LOC_Os12g34524 (Peroxidase), Oryza sativa

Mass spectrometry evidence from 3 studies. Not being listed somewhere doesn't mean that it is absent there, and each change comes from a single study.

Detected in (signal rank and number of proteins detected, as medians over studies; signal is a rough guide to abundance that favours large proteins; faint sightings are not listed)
- shoot; no. 640 of 4300 (1 study)
- shoot (Oryza sativa with Rhizoctonia solani); no. 700 of 4300 (1 study)
- leaf; no. 1800 of 4500 (2 studies, 1300 to 2400)
- leaf (Oryza sativa with Magnaporthe oryzae); no. 1300 of 2300 (1 study)

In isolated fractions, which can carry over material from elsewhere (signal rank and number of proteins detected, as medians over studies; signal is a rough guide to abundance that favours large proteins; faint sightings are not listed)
- shoot, extracellular vesicles; no. 420 of 3900 (1 study)
- shoot, extracellular vesicles (Oryza sativa with Rhizoctonia solani); no. 550 of 3300 (1 study)